# Candida albicans HSP90 Heat shock protein 90 homolog

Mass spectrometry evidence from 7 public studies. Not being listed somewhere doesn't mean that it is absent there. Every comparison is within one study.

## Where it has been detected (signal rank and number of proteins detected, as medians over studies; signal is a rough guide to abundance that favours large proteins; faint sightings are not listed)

- cultured cells: no. 22 of 3400 (4 studies, 8 to 63)
- bone marrow-derived macrophages (Mus musculus with Candida albicans): no. 99 of 9300 (1 study)

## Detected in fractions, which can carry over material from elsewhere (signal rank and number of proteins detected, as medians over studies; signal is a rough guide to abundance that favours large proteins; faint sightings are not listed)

- biofilm, extracellular vesicles: no. 3 of 400 (1 study)
- cultured cells, mitochondria: no. 50 of 2000 (1 study)

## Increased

- YNB-NAG vs YNB minimal medium [Candida albicans SC5314 cells]: 1.9x (n=4)
- Spider medium vs YNB minimal medium [Candida albicans SC5314 cells]: 1.8x (n=4)